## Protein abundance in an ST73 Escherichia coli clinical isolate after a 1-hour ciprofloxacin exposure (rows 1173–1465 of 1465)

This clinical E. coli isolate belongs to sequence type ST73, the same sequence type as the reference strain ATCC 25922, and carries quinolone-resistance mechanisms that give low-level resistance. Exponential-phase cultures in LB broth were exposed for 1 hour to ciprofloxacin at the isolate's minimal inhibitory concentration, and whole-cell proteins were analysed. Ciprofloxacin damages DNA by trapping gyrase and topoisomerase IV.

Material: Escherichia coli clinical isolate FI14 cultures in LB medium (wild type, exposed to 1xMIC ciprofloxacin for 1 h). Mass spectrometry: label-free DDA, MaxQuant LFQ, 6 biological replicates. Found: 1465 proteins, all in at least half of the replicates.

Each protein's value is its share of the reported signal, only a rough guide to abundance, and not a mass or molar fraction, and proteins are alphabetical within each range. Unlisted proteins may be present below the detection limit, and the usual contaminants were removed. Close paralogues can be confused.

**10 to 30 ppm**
Bifunctional protein Aas (aas)
Alcohol dehydrogenase AdhP (adhP)
Autotransporter adhesin Ag43 (ag43)
HTH-type transcriptional repressor AllR (allR)
Anhydro-N-acetylmuramic acid kinase (anmK)
Acetylornithine deacetylase (argE)
Type I 3-dehydroquinate dehydratase (aroD)
3-deoxy-7-phosphoheptulonate synthase AroH (aroH)
Shikimate kinase AroL (aroL)
Two-component sensor histidine kinase BarA (barA)
Cellulose biosynthesis protein BcsG (bcsG)
Chemotaxis protein CheA (cheA)
Protein phosphatase CheZ (cheZ)
tRNA 5-methoxyuridine(34)/uridine 5-oxyacetic acid(34) synthase CmoB (cmoB)
Copper-exporting P-type ATPase CopA (copA)
Magnesium/cobalt transporter CorC (corC)
Envelope stress sensor histidine kinase CpxA (cpxA)
Catabolite repressor/activator (cra)
Cysteine desulfurase CsdA (csdA)
Cold shock-like protein CspD (cspD)
Cysteine/glutathione ABC transporter permease/ATP-binding protein CydD (cydD)
Cysteine synthase B (cysM)
Serine-type D-Ala-D-Ala carboxypeptidase (dacB)
Diguanylate cyclase DgcP (dgcP)
DNA damage-inducible protein D (dinD)
Tat proofreading chaperone DmsD (dmsD)
DNA replication protein DnaC (dnaC)
DNA primase (dnaG)
D-serine ammonia-lyase (dsdA)
tRNA dihydrouridine synthase DusB (dusB)
tRNA dihydrouridine(16) synthase DusC (dusC)
Transcriptional regulator EbgR (ebgR)
Phosphogluconate dehydratase (edd)
Stress response protein ElaB (elaB)
Enterobactin biosynthesis bifunctional isochorismatase/aryl carrier protein EntB (entB)
Murein hydrolase activator EnvC (envC)
Formyl-CoA--oxalate CoA-transferase (FAZ83_00110)
5-deoxynucleotidase (FAZ83_00855)
LysR family transcriptional regulator (FAZ83_01505)
Tellurite resistance TerB family protein (FAZ83_02055)
MCE family protein (FAZ83_02115)
YoaH family protein (FAZ83_02235)
DUF481 domain-containing protein (FAZ83_02690)
Aldehyde ferredoxin oxidoreductase (FAZ83_02940)
Uncharacterized protein (FAZ83_02985)
Cyclopropane fatty acyl phospholipid synthase (FAZ83_03000)
Aldo/keto reductase family oxidoreductase (FAZ83_03075)
PadR family transcriptional regulator (FAZ83_04205)
LysR family transcriptional regulator (FAZ83_04365)
DUF386 domain-containing protein (FAZ83_04895)
Flavodoxin (FAZ83_05225)
Sugar ABC transporter ATP-binding protein (FAZ83_05300)
D-3-phosphoglycerate dehydrogenase (FAZ83_05975)
LysR family transcriptional regulator ArgP (FAZ83_05990)
YggU family protein (FAZ83_06160)
Ornithine decarboxylase (FAZ83_06220)
tRNA/rRNA methyltransferase (FAZ83_07445)
Neutral zinc metallopeptidase (FAZ83_07505)
Holo-ACP synthase (FAZ83_08215)
DUF2058 domain-containing protein (FAZ83_08950)
Fructokinase (FAZ83_09120)
Transcriptional regulator (FAZ83_09730)
Glycogen phosphorylase (FAZ83_10890)
Pyrimidine 5-nucleotidase (FAZ83_13050)
YjjI family glycine radical enzyme (FAZ83_13085)
Trifunctional nicotinamide-nucleotide adenylyltransferase/ribosylnicotinamide kinase/transcriptional regulator NadR (FAZ83_13135)
Sulfatase (FAZ83_14005)
Uncharacterized protein (FAZ83_14360)
DUF484 domain-containing protein (FAZ83_14370)
Uncharacterized protein (FAZ83_14600)
YbjN domain-containing protein (FAZ83_15210)
GrxA family glutaredoxin (FAZ83_15230)
dCTP deaminase (FAZ83_16600)
Tetratricopeptide repeat-containing protein (FAZ83_18770)
Potassium/proton antiporter (FAZ83_18915)
3-deoxy-D-manno-octulosonic acid transferase (FAZ83_19305)
Kef family K(+) transporter (FAZ83_19515)
SPFH/Band 7/PHB domain protein (FAZ83_19605)
DUF2543 family protein (FAZ83_20005)
Voltage-gated potassium channel protein (FAZ83_20945)
YciI family protein (FAZ83_20950)
GNAT family N-acetyltransferase (FAZ83_21960)
RnfH family protein (FAZ83_22180)
Malate/lactate/ureidoglycolate dehydrogenase (FAZ83_22490)
Bacterioferritin (FAZ83_23335)
LexA regulated protein (FAZ83_23660)
Proline/glycine betaine ABC transporter ATP-binding protein ProV (FAZ83_23955)
YciK family oxidoreductase (FAZ83_25490)
Serine/threonine protein kinase (FAZ83_25515)
HNH nuclease family protein (FAZ83_25575)
Fe(2+) transporter permease subunit FeoB (feoB)
Fe2+-enterobactin ABC transporter substrate-binding protein (fepB)
Formaldehyde-responsive transcriptional repressor FrmR (frmR)
Cell division protein FtsP (ftsP)
Cell division protein FtsQ (ftsQ)
Glyoxylate/hydroxypyruvate reductase GhrA (ghrA)
Glucose-1-phosphate adenylyltransferase (glgC)
Bifunctional [glutamate--ammonia ligase]-adenylyl-L-tyrosine phosphorylase/[glutamate--ammonia-ligase]adenylyltransferase (glnE)
Anaerobic glycerol-3-phosphate dehydrogenase subunit A (glpA)
Glycerol-3-phosphate dehydrogenase subunit GlpB (glpB)
Thiosulfate sulfurtransferase GlpE (glpE)
Glutamate/aspartate ABC transporter substrate-binding protein GltI (gltI)
D-glycero-beta-D-manno-heptose 1,7-bisphosphate 7-phosphatase (gmhB)
DNA polymerase III subunit psi (holD)
Protease HtpX (htpX)
Hydrogenase nickel incorporation protein HypB (hypB)
Heat shock chaperone IbpB (ibpB)
Intracellular growth attenuator protein IgaA (igaA)
2-C-methyl-D-erythritol 4-phosphate cytidylyltransferase (ispD)
4-(Cytidine 5-diphospho)-2-C-methyl-D-erythritol kinase (ispE)
2-C-methyl-D-erythritol 2,4-cyclodiphosphate synthase (ispF)
Muramoyltetrapeptide carboxypeptidase (ldcA)
Apolipoprotein N-acyltransferase (lnt)
Lipoprotein-releasing ABC transporter permease subunit LolC (lolC)
Lipoate--protein ligase LplA (lplA)
LPS export ABC transporter permease LptF (lptF)
LpxL/LpxP family Kdo(2)-lipid IV(A) lauroyl/palmitoleoyl acyltransferase (lpxL)
Kdo(2)-lipid A phosphotransferase (lpxT)
Nucleoside triphosphate pyrophosphohydrolase (mazG)
2-succinyl-5-enolpyruvyl-6-hydroxy-3-cyclohexene-1-carboxylic-acid synthase (menD)
Methylenetetrahydrofolate reductase (metF)
HTH-type transcriptional regulator MetR (metR)
Septum site-determining protein MinC (minC)
Membrane-bound lytic murein transglycosylase MltC (mltC)
Bifunctional tRNA (5-methylaminomethyl-2-thiouridine)(34)-methyltransferase MnmD/FAD-dependent 5-carboxymethylaminomethyl-2-thiouridine(34) oxidoreductase MnmC (mnmC)
Molybdopterin synthase sulfur carrier subunit (moaD)
Molybdenum cofactor guanylyltransferase MobA (mobA)
Molybdenum ABC transporter ATP-binding protein ModC (modC)
Molybdopterin-synthase adenylyltransferase MoeB (moeB)
Peptide-methionine (S)-S-oxide reductase MsrA (msrA)
N-acetylmuramic acid 6-phosphate etherase (murQ)
DNA mismatch repair endonuclease MutL (mutL)
Bifunctional DNA-formamidopyrimidine glycosylase/DNA-(Apurinic or apyrimidinic site) lyase (mutM)
Transcriptional regulator NanR (nanR)
Nitrate reductase molybdenum cofactor assembly chaperone (narJ)
Nitrate/nitrite two-component system sensor histidine kinase NarX (narX)
Nickel-responsive transcriptional regulator NikR (nikR)
Lipoprotein NlpA (nlpA)
Lipoprotein NlpI (nlpI)
Phosphatase NudJ (nudJ)
NADH-quinone oxidoreductase subunit NuoH (nuoH)
NADH-quinone oxidoreductase subunit L (nuoL)
6-phosphofructokinase II (pfkB)
Bifunctional nicotinamidase/pyrazinamidase (pncA)
Ubiquinone-dependent pyruvate dehydrogenase (poxB)
Posphoenolpyruvate synthetase regulatory kinase/phosphorylase PpsR (ppsR)
Exopolyphosphatase (ppx)
Phosphoenolpyruvate--protein phosphotransferase (ptsP)
Phosphoribosylamine--glycine ligase (purD)
5-(Carboxyamino)imidazole ribonucleotide mutase (purE)
Amidophosphoribosyltransferase (purF)
Sodium/proline symporter PutP (putP)
5-oxoprolinase subunit PxpC (pxpC)
ravA
Ribonuclease BN (rbn)
ATP-dependent DNA helicase RecG (recG)
Lipopolysaccharide core heptose(I) kinase RfaP (rfaP)
Pyrimidine-specific ribonucleoside hydrolase RihA (rihA)
23S rRNA 5-hydroxycytidine C2501 synthase (rlhA)
23S rRNA (Guanine(745)-N(1))-methyltransferase (rlmA)
23S rRNA (Adenine(1618)-N(6))-methyltransferase RlmF (rlmF)
Ribonuclease HII (rnhB)
Ribonuclease P protein component (rnpA)
RNA polymerase factor sigma-54 (rpoN)
Anti-sigma-E factor RseA (rseA)
16S rRNA (Guanine(966)-N(2))-methyltransferase (rsmD)
16S rRNA (Cytosine(1407)-C(5))-methyltransferase RsmF (rsmF)
Two-component system response regulator RstA (rstA)
Ion-translocating oxidoreductase complex subunit C (rsxC)
Electron transport complex subunit RsxG (rsxG)
Holliday junction resolvase RuvX (ruvX)
Peptide ABC transporter ATP-binding protein SapD (sapD)
Exodeoxyribonuclease I (sbcB)
Protein adenylyltransferase SelO (selO)
Phosphohistidine phosphatase SixA (sixA)
5/3-nucleotidase SurE (surE)
tRNA cyclic N6-threonylcarbamoyladenosine(37) synthase TcdA (tcdA)
Bifunctional aspartate kinase/homoserine dehydrogenase I (thrA)
Colicin uptake protein TolR (tolR)
tRNA (Guanosine(18)-2-O)-methyltransferase TrmH (trmH)
2-octaprenyl-3-methyl-6-methoxy-1,4-benzoquinol hydroxylase (ubiF)
Universal stress protein UspF (uspF)
Excinuclease ABC subunit UvrC (uvrC)
Glucuronate isomerase (uxaC)
Mannonate dehydratase (uxuA)
NADP(+)-dependent aldehyde reductase (ybbO)
Acyl-CoA thioester hydrolase YciA (yciA)
Slp family lipoprotein YeaY (yeaY)
Peroxide/acid stress response protein YhcN (yhcN)
Glucose-1-phosphatase (yihX)
CopC domain-containing protein YobA (yobA)
Microcin J25 efflux ABC transporter YojI (yojI)

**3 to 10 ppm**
Aconitate hydratase AcnA (acnA)
NADPH-dependent aldehyde reductase Ahr (ahr)
1,6-anhydro-N-acetylmuramyl-L-alanine amidase AmpD (ampD)
Alpha-amylase (amyA)
Lipid IV(A) 4-amino-4-deoxy-L-arabinosyltransferase (arnT)
Two-component system response regulator BaeR (baeR)
Outer membrane protein assembly factor BamE (bamE)
Cellulase (bcsZ)
Pimeloyl-ACP methyl ester esterase BioH (bioH)
Vitamin B12 ABC transporter substrate-binding protein BtuF (btuF)
Curved DNA-binding protein (cbpA)
PTS N,N-diacetylchitobiose transporter subunit IIB (chbB)
ATP-dependent Clp protease adapter ClpS (clpS)
Multicopper oxidase CueO (cueO)
Class I adenylate cyclase (cyaA)
C4-dicarboxylic acid transporter DauA (dauA)
DNA-binding transcriptional repressor DeoR (deoR)
Dihydroxyacetone kinase ADP-binding subunit DhaL (dhaL)
2,5-didehydrogluconate reductase DkgA (dkgA)
Thiol:disulfide interchange protein DsbG (dsbG)
(2,3-dihydroxybenzoyl)adenylate synthase (entE)
Hydrolase (FAZ83_01945)
DUF1889 family protein (FAZ83_02240)
Endonuclease III (FAZ83_03145)
L-glyceraldehyde 3-phosphate reductase (FAZ83_03870)
G/U mismatch-specific DNA glycosylase (FAZ83_04185)
Cell division protein ZapE (FAZ83_04955)
AsmA2 domain-containing protein (FAZ83_05020)
SecY-interacting protein (FAZ83_05240)
Iron-sulfur cluster-binding protein (FAZ83_08705)
Quercetin 2,3-dioxygenase (FAZ83_10840)
Molybdopterin guanine dinucleotide-containing S/N-oxide reductase (FAZ83_11770)
Glutaminase 2 (FAZ83_13795)
Acetolactate synthase 2 catalytic subunit (FAZ83_14160)
Amino acid permease (FAZ83_14290)
Gfo/Idh/MocA family oxidoreductase (FAZ83_14890)
YtfJ family protein (FAZ83_15920)
DeoR/GlpR transcriptional regulator (FAZ83_16260)
Inhibitor of g-type lysozyme (FAZ83_18985)
AsmA family protein (FAZ83_19415)
Kinase inhibitor (FAZ83_21125)
DUF4092 domain-containing protein (FAZ83_21255)
Sigma D regulator (FAZ83_22330)
Glutamine ABC transporter permease (FAZ83_22535)
L-seryl-tRNA(Sec) selenium transferase (FAZ83_24255)
Formate dehydrogenase accessory sulfurtransferase FdhD (fdhD)
Iron ABC transporter ATP-binding protein FetA (fetA)
Ferric-rhodotorulic acid/ferric-coprogen receptor FhuE (fhuE)
Type 1 fimbriae chaperone FimC (fimC)
Flavodoxin FldB (fldB)
2-amino-4-hydroxy-6-hydroxymethyldihydropteridine diphosphokinase (folK)
L-fucose mutarotase (fucU)
Glutathione ABC transporter substrate-binding protein GsiB (gsiB)
Heme chaperone HemW (hemW)
Secretion protein HlyD (hlyD)
DNA polymerase III subunit delta (holB)
ATP-dependent helicase HrpB (hrpB)
Hydrogenase 2 small subunit (hybO)
Lipopolysaccharide assembly protein LapA (lapA)
Lipopolysaccharide assembly protein LapB (lapB)
L,D-transpeptidase (ldtD)
Tetraacyldisaccharide 4-kinase (lpxK)
Transcriptional regulator LrhA (lrhA)
Lytic murein transglycosylase B (mltB)
Peptidoglycan DD-transpeptidase MrdA (mrdA)
A/G-specific adenine glycosylase (mutY)
Glycine betaine ABC transporter substrate-binding protein OsmF (osmF)
Cardiolipin transport protein PbgA (pbgA)
Polyphenol oxidase (pgeF)
Phosphate response regulator transcription factor PhoB (phoB)
Two-component system sensor histidine kinase PhoQ (phoQ)
Spermidine/putrescine ABC transporter substrate-binding protein PotF (potF)
Aspartate carbamoyltransferase (pyrB)
Aspartate carbamoyltransferase regulatory subunit (pyrI)
Exodeoxyribonuclease V subunit alpha (recD)
ATP-dependent DNA helicase RecQ (recQ)
dTDP-4-amino-4,6-dideoxy-D-galactose acyltransferase (rffC)
Ribosomal-protein-alanine N-acetyltransferase (rimI)
Ribonuclease HI (rnhA)
RNA polymerase sigma factor RpoS (rpoS)
16S rRNA (Guanine(1516)-N(2))-methyltransferase RsmJ (rsmJ)
Electron transport complex subunit RsxB (rsxB)
HTH-type transcriptional regulator RutR (rutR)
Transcriptional regulator SdiA (sdiA)
Fe-S cluster assembly scaffold SufA (sufA)
Cysteine desulfurase SufS (sufS)
Threonine/serine transporter TdcC (tdcC)
Multifunctional acyl-CoA thioesterase I/protease I/lysophospholipase L1 (tesA)
tRNA(1)(Val) (Adenine(37)-N(6))-methyltransferase TrmN (trmN)
Sulfurtransferase TusE (tusE)
Glycerophosphodiester phosphodiesterase (ugpQ)
1-deoxyxylulose-5-phosphate synthase YajO (yajO)
5-amino-6-(5-phospho-D-ribitylamino)uracil phosphatase (ybjI)
Transcription modulator YdgT (ydgT)
Cell division protein YtfB (ytfB)
Zinc transporter ZntB (zntB)
Zinc ABC transporter substrate-binding protein ZnuA (znuA)

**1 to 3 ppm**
Dephospho-CoA kinase (coaE)
Transcriptional regulator GcvA (gcvA)
Glutamyl-tRNA reductase (hemA)
Iron-sulfur cluster repair protein YtfE (ytfE)